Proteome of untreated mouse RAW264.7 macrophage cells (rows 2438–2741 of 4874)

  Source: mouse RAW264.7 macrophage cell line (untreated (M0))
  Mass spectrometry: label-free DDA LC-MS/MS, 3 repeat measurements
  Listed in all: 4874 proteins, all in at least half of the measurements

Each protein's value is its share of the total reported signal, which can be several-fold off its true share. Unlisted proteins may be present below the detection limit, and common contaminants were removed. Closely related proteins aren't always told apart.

| rank | gene name | protein | abundance (ppm) |
| --- | --- | --- | --- |
| 2438 | Nufip2 | FMR1-interacting protein NUFIP2 | 28 |
| 2439 | Arl6ip1 | ADP-ribosylation factor-like protein 6-interacting protein 1 | 28 |
| 2440 | Vamp4 | Vesicle-associated membrane protein 4 | 28 |
| 2441 | Ndufb8 | NADH dehydrogenase [ubiquinone] 1 beta subcomplex subunit 8, mitochondrial | 28 |
| 2442 | Znf622 | Cytoplasmic 60S subunit biogenesis factor ZNF622 | 28 |
| 2443 | Ndufb11 | NADH dehydrogenase [ubiquinone] 1 beta subcomplex subunit 11, mitochondrial | 28 |
| 2444 | Dhx30 | ATP-dependent RNA helicase DHX30 | 28 |
| 2445 | Notch2 | Neurogenic locus notch homolog protein 2 | 28 |
| 2446 | Naxd | ATP-dependent (S)-NAD(P)H-hydrate dehydratase | 28 |
| 2447 | Rer1 | Protein RER1 | 28 |
| 2448 | Skap2 | Src kinase-associated phosphoprotein 2 | 28 |
| 2449 | Hmox1 | Heme oxygenase 1 | 28 |
| 2450 | Tnf | Tumor necrosis factor | 27 |
| 2451 | Sptlc1 | Serine palmitoyltransferase 1 | 27 |
| 2452 | Hexim1 | Protein HEXIM1 | 27 |
| 2453 | Pno1 | RNA-binding protein PNO1 | 27 |
| 2454 | Mecr | Enoyl-[acyl-carrier-protein] reductase, mitochondrial | 27 |
| 2455 | Sdhd | Succinate dehydrogenase [ubiquinone] cytochrome b small subunit, mitochondrial | 27 |
| 2456 | Bcl2l1 | Bcl-2-like protein 1 | 27 |
| 2457 | Rbm19 | Probable RNA-binding protein 19 | 27 |
| 2458 | Cog7 | Conserved oligomeric Golgi complex subunit 7 | 27 |
| 2459 | Fcgr2 | Low affinity immunoglobulin gamma Fc region receptor II | 27 |
| 2460 | Gtf2e2 | General transcription factor IIE subunit 2 | 27 |
| 2461 | Rcl1 | RNA 3'-terminal phosphate cyclase-like protein | 27 |
| 2462 | Mrpl21 | Large ribosomal subunit protein bL21m | 27 |
| 2463 | Fxr2 | RNA-binding protein FXR2 | 27 |
| 2464 | Edf1 | Endothelial differentiation-related factor 1 | 27 |
| 2465 | Ak4 | Adenylate kinase 4, mitochondrial | 27 |
| 2466 | Ppp4r3a | Serine/threonine-protein phosphatase 4 regulatory subunit 3A | 27 |
| 2467 | Mpdu1 | Mannose-P-dolichol utilization defect 1 protein | 27 |
| 2468 | Exoc4 | Exocyst complex component 4 | 27 |
| 2469 | Rcsd1 | CapZ-interacting protein | 27 |
| 2470 | Slirp | SRA stem-loop-interacting RNA-binding protein, mitochondrial | 27 |
| 2471 | Cryl1 | Lambda-crystallin homolog | 27 |
| 2472 | Trip13 | Pachytene checkpoint protein 2 homolog | 27 |
| 2473 | Stx4 | Syntaxin-4 | 27 |
| 2474 | Slc30a7 | Zinc transporter 7 | 27 |
| 2475 | Hdgfl2 | Hepatoma-derived growth factor-related protein 2 | 27 |
| 2476 | Mrpl41 | Large ribosomal subunit protein mL41 | 27 |
| 2477 | Atp6ap2 | Renin receptor | 27 |
| 2478 | Mrpl16 | Large ribosomal subunit protein uL16m | 27 |
| 2479 | Fkbp8 | Peptidyl-prolyl cis-trans isomerase FKBP8 | 27 |
| 2480 | Gid8 | Glucose-induced degradation protein 8 homolog | 27 |
| 2481 | Ado | 2-aminoethanethiol dioxygenase | 27 |
| 2482 | Pcyt2 | Ethanolamine-phosphate cytidylyltransferase | 27 |
| 2483 | Mrpl18 | Large ribosomal subunit protein uL18m | 27 |
| 2484 | Abl2 | Tyrosine-protein kinase ABL2 | 27 |
| 2485 | Ptpn1 | Tyrosine-protein phosphatase non-receptor type 1 | 27 |
| 2486 | Dynlt1 | Dynein light chain Tctex-type 1 | 27 |
| 2487 | Ndufb6 | NADH dehydrogenase [ubiquinone] 1 beta subcomplex subunit 6 | 27 |
| 2488 | Mrpl3 | Large ribosomal subunit protein uL3m | 27 |
| 2489 | Ikbkb | Inhibitor of nuclear factor kappa-B kinase subunit beta | 27 |
| 2490 | Mospd2 | Motile sperm domain-containing protein 2 | 26 |
| 2491 | Ltn1 | E3 ubiquitin-protein ligase listerin | 26 |
| 2492 | Wdr46 | WD repeat-containing protein 46 | 26 |
| 2493 | Prpsap1 | Phosphoribosyl pyrophosphate synthase-associated protein 1 | 26 |
| 2494 | Eml3 | Echinoderm microtubule-associated protein-like 3 | 26 |
| 2495 | Ndufb3 | NADH dehydrogenase [ubiquinone] 1 beta subcomplex subunit 3 | 26 |
| 2496 | Exosc2 | Exosome complex component RRP4 | 26 |
| 2497 | Rrm2 | Ribonucleoside-diphosphate reductase subunit M2 | 26 |
| 2498 | Tbk1 | Serine/threonine-protein kinase TBK1 | 26 |
| 2499 | Carm1 | Histone-arginine methyltransferase CARM1 | 26 |
| 2500 | Erlin1 | Erlin-1 | 26 |
| 2501 | Tbc1d13 | TBC1 domain family member 13 | 26 |
| 2502 | Eed | Polycomb protein EED | 26 |
| 2503 | Tbl2 | Transducin beta-like protein 2 | 26 |
| 2504 | Rbm10 | RNA-binding protein 10 | 26 |
| 2505 | Eps8 | Epidermal growth factor receptor kinase substrate 8 | 26 |
| 2506 | Nup88 | Nuclear pore complex protein Nup88 | 26 |
| 2507 | Rpap3 | RNA polymerase II-associated protein 3 | 26 |
| 2508 | Gatad2a | Transcriptional repressor p66 alpha | 26 |
| 2509 | Commd2 | COMM domain-containing protein 2 | 26 |
| 2510 | Dcun1d1 | DCN1-like protein 1 | 26 |
| 2511 | Cmtr1 | Cap-specific mRNA (nucleoside-2'-O-)-methyltransferase 1 | 26 |
| 2512 | Sec16a | Protein transport protein Sec16A | 26 |
| 2513 | Mrps17 | Small ribosomal subunit protein uS17m | 26 |
| 2514 | Ubl5 | Ubiquitin-like protein 5 | 26 |
| 2515 | Vps26b | Vacuolar protein sorting-associated protein 26B | 26 |
| 2516 | Q91V76 | Ester hydrolase C11orf54 homolog | 26 |
| 2517 | Baz1a | Bromodomain adjacent to zinc finger domain protein 1A | 26 |
| 2518 | Phf11 | PHD finger protein 11 | 26 |
| 2519 | Epg5 | Ectopic P granules protein 5 homolog | 26 |
| 2520 | Papss1 | Bifunctional 3'-phosphoadenosine 5'-phosphosulfate synthase 1 | 26 |
| 2521 | Spag7 | Sperm-associated antigen 7 | 26 |
| 2522 | Armc6 | Armadillo repeat-containing protein 6 | 26 |
| 2523 | Lrch4 | Leucine-rich repeat and calponin homology domain-containing protein 4 | 26 |
| 2524 | Kri1 | Protein KRI1 homolog | 26 |
| 2525 | Heatr5b | HEAT repeat-containing protein 5B | 26 |
| 2526 | Dennd10 | DENN domain-containing protein 10 | 26 |
| 2527 | Ociad1 | OCIA domain-containing protein 1 | 26 |
| 2528 | Mcl1 | Induced myeloid leukemia cell differentiation protein Mcl-1 homolog | 26 |
| 2529 | Gins4 | DNA replication complex GINS protein SLD5 | 26 |
| 2530 | Rpl7l1 | Large ribosomal subunit protein uL30-like 1 | 26 |
| 2531 | Vps33b | Vacuolar protein sorting-associated protein 33B | 26 |
| 2532 | Tnpo2 | Transportin-2 | 26 |
| 2533 | Ifih1 | Interferon-induced helicase C domain-containing protein 1 | 26 |
| 2534 | Heatr3 | HEAT repeat-containing protein 3 | 26 |
| 2535 | Abt1 | Activator of basal transcription 1 | 26 |
| 2536 | Galk2 | N-acetylgalactosamine kinase | 26 |
| 2537 | Igbp1 | Immunoglobulin-binding protein 1 | 25 |
| 2538 | Mrps35 | Small ribosomal subunit protein mS35 | 25 |
| 2539 | Tram1 | Translocating chain-associated membrane protein 1 | 25 |
| 2540 | Snx4 | Sorting nexin-4 | 25 |
| 2541 | Cdc73 | Parafibromin | 25 |
| 2542 | Ier3ip1 | Immediate early response 3-interacting protein 1 | 25 |
| 2543 | Nadk2 | NAD kinase 2, mitochondrial | 25 |
| 2544 | Sdcbp | Syntenin-1 | 25 |
| 2545 | Unc45a | Protein unc-45 homolog A | 25 |
| 2546 | Tut7 | Terminal uridylyltransferase 7 | 25 |
| 2547 | Ppp1r12a | Protein phosphatase 1 regulatory subunit 12A | 25 |
| 2548 | Dpf2 | Zinc finger protein ubi-d4 | 25 |
| 2549 | Cggbp1 | CGG triplet repeat-binding protein 1 | 25 |
| 2550 | Ppm1a | Protein phosphatase 1A | 25 |
| 2551 | Oga | Protein O-GlcNAcase | 25 |
| 2552 | Fbxo22 | F-box only protein 22 | 25 |
| 2553 | Tmem205 | Transmembrane protein 205 | 25 |
| 2554 | Smyd5 | Protein-lysine N-trimethyltransferase SMYD5 | 25 |
| 2555 | Wdr74 | WD repeat-containing protein 74 | 25 |
| 2556 | Zc3h18 | Zinc finger CCCH domain-containing protein 18 | 25 |
| 2557 | Trmt6 | tRNA (adenine(58)-N(1))-methyltransferase non-catalytic subunit TRM6 | 25 |
| 2558 | Ngdn | Neuroguidin | 25 |
| 2559 | Washc1 | WASH complex subunit 1 | 25 |
| 2560 | Gtf2f1 | General transcription factor IIF subunit 1 | 25 |
| 2561 | Acyp1 | Acylphosphatase-1 | 25 |
| 2562 | Ak1 | Adenylate kinase isoenzyme 1 | 25 |
| 2563 | Vps41 | Vacuolar protein sorting-associated protein 41 homolog | 25 |
| 2564 | Eri1 | 3'-5' exoribonuclease 1 | 25 |
| 2565 | Asrgl1 | Isoaspartyl peptidase/L-asparaginase | 25 |
| 2566 | Dhrs7 | Dehydrogenase/reductase SDR family member 7 | 25 |
| 2567 | Kpna4 | Importin subunit alpha-3 | 25 |
| 2568 | Klc2 | Kinesin light chain 2 | 25 |
| 2569 | Ythdf3 | YTH domain-containing family protein 3 | 25 |
| 2570 | Npl | N-acetylneuraminate lyase | 25 |
| 2571 | Thoc6 | THO complex subunit 6 homolog | 25 |
| 2572 | Rnf20 | E3 ubiquitin-protein ligase BRE1A | 25 |
| 2573 | Rad23a | UV excision repair protein RAD23 homolog A | 25 |
| 2574 | Atp2a3 | Sarcoplasmic/endoplasmic reticulum calcium ATPase 3 | 25 |
| 2575 | Atp5me | ATP synthase F(0) complex subunit e, mitochondrial | 24 |
| 2576 | Utp11 | Probable U3 small nucleolar RNA-associated protein 11 | 24 |
| 2577 | Stat5a | Signal transducer and activator of transcription 5A | 24 |
| 2578 | Polr1a | DNA-directed RNA polymerase I subunit RPA1 | 24 |
| 2579 | Hagh | Hydroxyacylglutathione hydrolase, mitochondrial | 24 |
| 2580 | Usp25 | Ubiquitin carboxyl-terminal hydrolase 25 | 24 |
| 2581 | Ppp2r1b | Serine/threonine-protein phosphatase 2A 65 kDa regulatory subunit A beta isoform | 24 |
| 2582 | Mfap1b | Microfibrillar-associated protein 1B | 24 |
| 2583 | Cebpb | CCAAT/enhancer-binding protein beta | 24 |
| 2584 | Smap2 | Stromal membrane-associated protein 2 | 24 |
| 2585 | Bcap29 | B-cell receptor-associated protein 29 | 24 |
| 2586 | Gatd1 | Glutamine amidotransferase-like class 1 domain-containing protein 1 | 24 |
| 2587 | Nubp2 | Cytosolic Fe-S cluster assembly factor NUBP2 | 24 |
| 2588 | Appl1 | DCC-interacting protein 13-alpha | 24 |
| 2589 | Ylpm1 | YLP motif-containing protein 1 | 24 |
| 2590 | Ncbp2 | Nuclear cap-binding protein subunit 2 | 24 |
| 2591 | Lyrm4 | LYR motif-containing protein 4 | 24 |
| 2592 | Ethe1 | Persulfide dioxygenase ETHE1, mitochondrial | 24 |
| 2593 | Ppp1r10 | Serine/threonine-protein phosphatase 1 regulatory subunit 10 | 24 |
| 2594 | Yars2 | Tyrosine--tRNA ligase, mitochondrial | 24 |
| 2595 | Sp100 | Nuclear autoantigen Sp-100 | 24 |
| 2596 | Htatsf1 | 17S U2 SnRNP complex component HTATSF1 | 24 |
| 2597 | Acox3 | Peroxisomal acyl-coenzyme A oxidase 3 | 24 |
| 2598 | Kdm3b | Lysine-specific demethylase 3B | 24 |
| 2599 | Atrx | Transcriptional regulator ATRX | 24 |
| 2600 | Ankrd44 | Serine/threonine-protein phosphatase 6 regulatory ankyrin repeat subunit B | 24 |
| 2601 | Ndc1 | Nucleoporin NDC1 | 24 |
| 2602 | Mrpl24 | Large ribosomal subunit protein uL24m | 24 |
| 2603 | Ubac1 | Ubiquitin-associated domain-containing protein 1 | 23 |
| 2604 | Commd4 | COMM domain-containing protein 4 | 23 |
| 2605 | Eif2b1 | Translation initiation factor eIF2B subunit alpha | 23 |
| 2606 | Mrpl45 | Large ribosomal subunit protein mL45 | 23 |
| 2607 | Mov10 | Putative helicase MOV-10 | 23 |
| 2608 | Preb | Guanine nucleotide-exchange factor SEC12 | 23 |
| 2609 | Psme4 | Proteasome activator complex subunit 4 | 23 |
| 2610 | Exosc4 | Exosome complex component RRP41 | 23 |
| 2611 | Pigt | GPI-anchor transamidase component PIGT | 23 |
| 2612 | Faf2 | FAS-associated factor 2 | 23 |
| 2613 | Celf1 | CUGBP Elav-like family member 1 | 23 |
| 2614 | Ikbkg | NF-kappa-B essential modulator | 23 |
| 2615 | Rbbp5 | Retinoblastoma-binding protein 5 | 23 |
| 2616 | Ctsl | Procathepsin L | 23 |
| 2617 | Tma16 | Translation machinery-associated protein 16 | 23 |
| 2618 | Rwdd1 | RWD domain-containing protein 1 | 23 |
| 2619 | Utp25 | U3 small nucleolar RNA-associated protein 25 homolog | 23 |
| 2620 | Mrpl40 | Large ribosomal subunit protein mL40 | 23 |
| 2621 | Nars2 | Asparaginyl-tRNA synthetase | 23 |
| 2622 | Cul4a | Cullin-4A | 23 |
| 2623 | Fech | Ferrochelatase, mitochondrial | 23 |
| 2624 | Ppp1r11 | E3 ubiquitin-protein ligase PPP1R11 | 23 |
| 2625 | Arl8a | ADP-ribosylation factor-like protein 8A | 23 |
| 2626 | Coq9 | Ubiquinone biosynthesis protein COQ9, mitochondrial | 23 |
| 2627 | Nop9 | Nucleolar protein 9 | 23 |
| 2628 | Dock11 | Dedicator of cytokinesis protein 11 | 23 |
| 2629 | Cth | Cystathionine gamma-lyase | 23 |
| 2630 | Arrb1 | Beta-arrestin-1 | 23 |
| 2631 | Agfg1 | Arf-GAP domain and FG repeat-containing protein 1 | 23 |
| 2632 | Uba5 | Ubiquitin-like modifier-activating enzyme 5 | 23 |
| 2633 | Stat6 | Signal transducer and transcription activator 6 | 23 |
| 2634 | Gcsh | Glycine cleavage system H protein, mitochondrial | 23 |
| 2635 | Mrpl4 | Large ribosomal subunit protein uL4m | 23 |
| 2636 | Ube2h | Ubiquitin-conjugating enzyme E2 H | 23 |
| 2637 | Ttc27 | Tetratricopeptide repeat protein 27 | 23 |
| 2638 | Commd7 | COMM domain-containing protein 7 | 23 |
| 2639 | Pi4k2a | Phosphatidylinositol 4-kinase type 2-alpha | 23 |
| 2640 | Pik3r4 | Phosphoinositide 3-kinase regulatory subunit 4 | 23 |
| 2641 | Scaf8 | SR-related and CTD-associated factor 8 | 22 |
| 2642 | Abcc1 | Multidrug resistance-associated protein 1 | 22 |
| 2643 | Vps25 | Vacuolar protein-sorting-associated protein 25 | 22 |
| 2644 | Stat2 | Signal transducer and activator of transcription 2 | 22 |
| 2645 | Tmem87a | Transmembrane protein 87A | 22 |
| 2646 | Afdn | Afadin | 22 |
| 2647 | Sh3gl1 | Endophilin-A2 | 22 |
| 2648 | Champ1 | Chromosome alignment-maintaining phosphoprotein 1 | 22 |
| 2649 | Fdxr | NADPH:adrenodoxin oxidoreductase, mitochondrial | 22 |
| 2650 | Afg2a | ATPase family gene 2 protein homolog A | 22 |
| 2651 | Ppp6r1 | Serine/threonine-protein phosphatase 6 regulatory subunit 1 | 22 |
| 2652 | Atp13a2 | Polyamine-transporting ATPase 13A2 | 22 |
| 2653 | Ubqln2 | Ubiquilin-2 | 22 |
| 2654 | Irf2bpl | Probable E3 ubiquitin-protein ligase IRF2BPL | 22 |
| 2655 | Eif1ax | Eukaryotic translation initiation factor 1A, X-chromosomal | 22 |
| 2656 | Rpia | Ribose-5-phosphate isomerase | 22 |
| 2657 | Rbm7 | RNA-binding protein 7 | 22 |
| 2658 | Sun1 | SUN domain-containing protein 1 | 22 |
| 2659 | Nudt9 | ADP-ribose pyrophosphatase, mitochondrial | 22 |
| 2660 | Lsm14a | Protein LSM14 homolog A | 22 |
| 2661 | Fam98a | Protein FAM98A | 22 |
| 2662 | Emc3 | ER membrane protein complex subunit 3 | 22 |
| 2663 | Ctr9 | RNA polymerase-associated protein CTR9 homolog | 22 |
| 2664 | Exoc2 | Exocyst complex component 2 | 22 |
| 2665 | Sfxn3 | Sideroflexin-3 | 22 |
| 2666 | Cep55 | Centrosomal protein of 55 kDa | 22 |
| 2667 | Ssu72 | RNA polymerase II subunit A C-terminal domain phosphatase SSU72 | 22 |
| 2668 | Pter | N-acetyltaurine hydrolase | 22 |
| 2669 | Pdcd4 | Programmed cell death protein 4 | 22 |
| 2670 | Tigar | Fructose-2,6-bisphosphatase TIGAR | 22 |
| 2671 | Akr1e2 | 1,5-anhydro-D-fructose reductase | 22 |
| 2672 | Ppp4r1 | Serine/threonine-protein phosphatase 4 regulatory subunit 1 | 22 |
| 2673 | Mrps31 | Small ribosomal subunit protein mS31 | 22 |
| 2674 | Ndufa3 | NADH dehydrogenase [ubiquinone] 1 alpha subcomplex subunit 3 | 22 |
| 2675 | Tmem109 | Voltage-gated monoatomic cation channel TMEM109 | 22 |
| 2676 | Rcor1 | REST corepressor 1 | 21 |
| 2677 | Strip1 | Striatin-interacting protein 1 | 21 |
| 2678 | Chchd2 | Coiled-coil-helix-coiled-coil-helix domain-containing protein 2 | 21 |
| 2679 | Smap | Small acidic protein | 21 |
| 2680 | Spp1 | Osteopontin | 21 |
| 2681 | Psmd10 | 26S proteasome non-ATPase regulatory subunit 10 | 21 |
| 2682 | Parvb | Beta-parvin | 21 |
| 2683 | Vamp7 | Vesicle-associated membrane protein 7 | 21 |
| 2684 | Tuba8 | Tubulin alpha-8 chain | 21 |
| 2685 | Golga2 | Golgin subfamily A member 2 | 21 |
| 2686 | Rps19bp1 | Active regulator of SIRT1 | 21 |
| 2687 | Znf512 | Zinc finger protein 512 | 21 |
| 2688 | Xrcc5 | X-ray repair cross-complementing protein 5 | 21 |
| 2689 | Ndufb4 | NADH dehydrogenase [ubiquinone] 1 beta subcomplex subunit 4 | 21 |
| 2690 | Mrpl44 | Large ribosomal subunit protein mL44 | 21 |
| 2691 | Fads2 | Acyl-CoA 6-desaturase | 21 |
| 2692 | Mrps34 | Small ribosomal subunit protein mS34 | 21 |
| 2693 | Cdk5 | Cyclin-dependent kinase 5 | 21 |
| 2694 | Ddx20 | Probable ATP-dependent RNA helicase DDX20 | 21 |
| 2695 | Sypl1 | Synaptophysin-like protein 1 | 21 |
| 2696 | Cers6 | Ceramide synthase 6 | 21 |
| 2697 | Cdk6 | Cyclin-dependent kinase 6 | 21 |
| 2698 | Pak1 | Serine/threonine-protein kinase PAK 1 | 21 |
| 2699 | Ddx10 | Probable ATP-dependent RNA helicase DDX10 | 21 |
| 2700 | Mepce | 7SK snRNA methylphosphate capping enzyme | 21 |
| 2701 | Ikzf1 | DNA-binding protein Ikaros | 21 |
| 2702 | Uqcc2 | Ubiquinol-cytochrome c reductase complex assembly factor 2 | 21 |
| 2703 | Pum2 | Pumilio homolog 2 | 21 |
| 2704 | Pofut2 | GDP-fucose protein O-fucosyltransferase 2 | 21 |
| 2705 | Spi1 | Transcription factor PU.1 | 21 |
| 2706 | Gamt | Guanidinoacetate N-methyltransferase | 21 |
| 2707 | Pgrmc1 | Membrane-associated progesterone receptor component 1 | 21 |
| 2708 | Znf638 | Zinc finger protein 638 | 21 |
| 2709 | Rela | Transcription factor p65 | 21 |
| 2710 | Bst2 | Bone marrow stromal antigen 2 | 21 |
| 2711 | Pym1 | Partner of Y14 and mago | 21 |
| 2712 | Dnaaf10 | Dynein axonemal assembly factor 10 | 21 |
| 2713 | Pik3r1 | Phosphatidylinositol 3-kinase regulatory subunit alpha | 21 |
| 2714 | Dck | Deoxycytidine kinase | 21 |
| 2715 | Gcat | 2-amino-3-ketobutyrate coenzyme A ligase, mitochondrial | 21 |
| 2716 | Mrpl54 | Large ribosomal subunit protein mL54 | 21 |
| 2717 | Ubap2 | Ubiquitin-associated protein 2 | 21 |
| 2718 | Vps39 | Vam6/Vps39-like protein | 21 |
| 2719 | Ifi35 | Interferon-induced 35 kDa protein homolog | 21 |
| 2720 | Iqsec1 | IQ motif and SEC7 domain-containing protein 1 | 21 |
| 2721 | Smarcb1 | SWI/SNF-related matrix-associated actin-dependent regulator of chromatin subfamily B member 1 | 21 |
| 2722 | Polr2d | DNA-directed RNA polymerase II subunit RPB4 | 21 |
| 2723 | Poglut1 | Protein O-glucosyltransferase 1 | 21 |
| 2724 | Ppp2ca | Serine/threonine-protein phosphatase 2A catalytic subunit alpha isoform | 21 |
| 2725 | Exosc1 | Exosome complex component CSL4 | 21 |
| 2726 | Fnbp1l | Formin-binding protein 1-like | 21 |
| 2727 | Map7d1 | MAP7 domain-containing protein 1 | 21 |
| 2728 | Rab4b | Ras-related protein Rab-4B | 20 |
| 2729 | Macrod1 | ADP-ribose glycohydrolase MACROD1 | 20 |
| 2730 | Utp3 | Something about silencing protein 10 | 20 |
| 2731 | Mpi | Mannose-6-phosphate isomerase | 20 |
| 2732 | Max | Protein max | 20 |
| 2733 | Uck2 | Uridine-cytidine kinase 2 | 20 |
| 2734 | Acod1 | Cis-aconitate decarboxylase | 20 |
| 2735 | Chmp3 | Charged multivesicular body protein 3 | 20 |
| 2736 | Lpcat3 | Lysophospholipid acyltransferase 5 | 20 |
| 2737 | Psmg4 | Proteasome assembly chaperone 4 | 20 |
| 2738 | Aspscr1 | Tether containing UBX domain for GLUT4 | 20 |
| 2739 | Ctbs | Di-N-acetylchitobiase | 20 |
| 2740 | Prim1 | DNA primase small subunit | 20 |
| 2741 | Rnf114 | E3 ubiquitin-protein ligase RNF114 | 20 |